## Spermidine/putrescine transport system permease protein PotC (potC), Escherichia coli

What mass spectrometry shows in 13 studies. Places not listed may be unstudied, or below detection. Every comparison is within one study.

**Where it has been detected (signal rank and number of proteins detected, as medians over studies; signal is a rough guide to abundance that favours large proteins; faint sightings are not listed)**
cultured cells: rank 1200 of 2200 (9 studies, middle half 1100 to 1500)
cultured cells (Escherichia coli with Escherichia virus T7): rank 1900 of 2700 (1 study)

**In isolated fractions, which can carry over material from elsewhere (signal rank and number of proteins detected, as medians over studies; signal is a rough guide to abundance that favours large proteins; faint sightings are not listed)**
cultured cells, membrane vesicles, gradient fraction 4: rank 560 of 2000 (1 study)

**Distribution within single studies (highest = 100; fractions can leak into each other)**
fractions of cultured cells: membrane vesicles, gradient fraction 4 100, membrane vesicles, gradient fraction 3 85, membrane vesicles, gradient fraction 5 82, membrane vesicles, gradient fraction 6 67, down to membrane vesicles 29

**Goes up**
ssrA deletion vs wild type, mid-log in LB [Escherichia coli MG1655 cultures]: quantified only in ΔssrA (n=3)

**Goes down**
stationary phase (22 h) vs exponential phase (3 h) [Escherichia coli BLR(DE3) cells grown in Luria Bertani broth]: 7.5× (n=5)

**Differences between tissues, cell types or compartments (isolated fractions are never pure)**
Tris/Triton X-100-soluble fraction vs Tris-soluble fraction [Escherichia coli K-12 MG1655 cells grown in LB to early stationary phase]: quantified only in Triton-soluble (n=3)